== Lipids of kidney from sedentary adult male F344 rats (reversed-phase, negative ion mode) ==

This page covers kidney tissue from six-month-old male Fischer 344 rats kept sedentary as the control arm of an eight-week progressive treadmill training programme. On a similar weekly schedule to the trained rats, the controls spent a shorter fixed time each day on a treadmill that was not moving. Powdered kidney was extracted with isopropanol and analysed by reversed-phase LC–MS lipidomics with negative-mode detection.

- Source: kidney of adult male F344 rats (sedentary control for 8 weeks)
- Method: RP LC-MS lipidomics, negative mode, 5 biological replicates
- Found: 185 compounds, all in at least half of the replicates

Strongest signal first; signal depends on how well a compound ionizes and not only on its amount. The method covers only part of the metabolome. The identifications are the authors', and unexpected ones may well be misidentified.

PE 18:0_20:4; SM 34:1;O2; PE O-16:1/20:4; PC 18:0_20:4; PE O-18:1/20:4; SM 42:1;O2; PE 16:0_20:4; PC 16:0_18:1; SM 42:2;O2; PE 16:0_22:5 or PE 18:1_20:4; PC 16:0_16:0; PC 16:0_18:2; PE O-18:2/20:4 or PE O-16:1/22:5; PC 18:0_18:2; PI 18:0_20:4; Cholesterol sulfate; Cer 42:1;O2; PG 16:0_18:1; PE 18:0_18:2; LPC 18:0; PC 16:0_20:1 or PC 18:0_18:1; PC 38:5; PC 38:6; SM 40:1;O2.
Cer 42:2;O2; PE 16:0_22:6; LPC 16:0; PC 18:2_20:4; PE 16:0_18:2; PC 18:1_18:2; PE 18:1_18:2; PE O-38:7; PE 16:0_18:1; PC O-16:1/20:4; SM 42:3;O2; PC 16:0_18:0; PE 18:0_18:1; PE 18:2_20:4; PE O-16:2/18:0 or PE O-18:2/16:0; Cer 34:1;O2; PE O-16:1/22:4; PS 18:0_18:1; PS 16:0_20:4; PS O-20:3/20:4; PE 18:0_22:4; PE O-18:3_20:4; SM 36:1;O2; SM 38:1;O2.
SM 40:2;O2; PG 22:6/22:6; PE O-18:1/22:4; PC 18:0_22:6; PE 18:1_18:1; PC 20:4_20:4; PC 18:2/18:2; PE O-40:7; CL 72:8; PI 16:0_20:4; PC 32:1; PC 18:0_20:3; PE O-18:3/18:1; PC 18:1_18:1; SM 44:1;O2; PE O-17:1_20:4; PE 17:0_20:4; PE O-36:4; PE O-16:1_18:2; CL 72:7; PI 18:0_18:2; PS 18:0_18:2; PE 18:0_20:3; PE 18:0_20:5.
PE 18:0_22:6; SM 40:0;O3; Cer 40:1;O2; PE O-18:1/18:2; PE O-38:4; ST 42:1;O3; PC 16:0_20:4; PE 16:1_20:4; SM 34:0;O2; PC O-16:0/20:4; PC 14:0_16:0; PE P-20:0/20:4; PC O-18:1/20:4; ST 41:1;O3; PC 17:0_20:4; PE 18:1_22:6 or PE 18:0_22:7; PC O-18:1/16:0; PS 18:0_22:4; PG 18:2_22:6; LPC 20:4; PC 16:0_22:4; ST 40:1;O3; PC 18:0_22:5; PS 18:0_20:4.
PC 16:0_20:5; PE 16:0_16:0; PE O-40:8; LPE 18:0; SM 43:1;O2; PE 16:0_22:4; PE 20:0_20:4; PS 16:0_18:1; PE O-17:1/20:4; Cer 42:0;O3; PI 18:0_20:3; PE 19:0_20:4; CL 72:6; PG 20:4_22:6; LPC 18:1; PE O-16:1/22:5; PC 16:1_20:4; PE O-18:1_16:0; PE O-18:1_20:4; FA 20:4; SM 44:2;O2; PC 17:0_18:1; CL 74:11; PE 18:2/18:2.
PE O-18:2/22:4; PE O-18:2/18:1; PI 18:1_20:4; PG 18:1_22:6; Cer 44:1;O2; PE 18:2_22:6; PC O-20:5/20:4; LPE 16:0; PC 15:0_20:4; PS 18:0_22:5; Cer 40:2;O2; PS 18:1_20:4; Cer 41:1;O2; HexCer 42:2;O2; LPE 20:0; PE 16:0_18:0; PE 16:0_20:5; CL 74:10; PS 20:4_20:4; Cer 36:1;O2; PC 20:4_22:6; PC 17:0_18:2; PC 18:1_20:1; FA 22:6.
PC 20:0_20:4; PC 16:0_22:5; PS 18:0_20:3; PC 18:1_22:6; PC O-16:1_16:0; PG 16:0_16:0; SM 36:2;O2; PC 18:0/18:0; PC 16:1_18:2; LPE 20:4; PS 16:0_18:0; PE 18:0_22:5; PS O-20:3/22:4; SM 39:1;O2; PS O-18:3/22:4; PE O-16:1_20:4; PG 18:2_20:4; SHexCer 42:1;O2; PG 18:2_18:2; PS 18:1_18:1; PI 16:0_18:2; CL 74:9; PC 14:0_20:4; PE 20:4_22:0.
PE 16:0_16:1; PG 18:0_18:2; HexCer 42:0;O3; ST 42:2;O3; LPE O-15:0; PS 18:0_22:6; ST 44:1;O2; PI 16:0_22:6; PE 38:1; PE O-18:0/22:4; PC 14:0_18:2; HexCer 40:1;O2; PE 17:0_18:2; PE 16:1_18:2; CL 70:7; ST 41:1;O2; PS 16:0_22:6.

PE 18:0_20:4 gives the strongest signal. Ether-linked arachidonoyl PE species and very-long-chain sphingomyelins such as SM 42:1;O2 and SM 42:2;O2 follow close behind. Cardiolipins, phosphatidylinositols and phosphatidylserines are also detected, but ionization efficiency differs between classes, so ranks do not translate directly into relative amounts.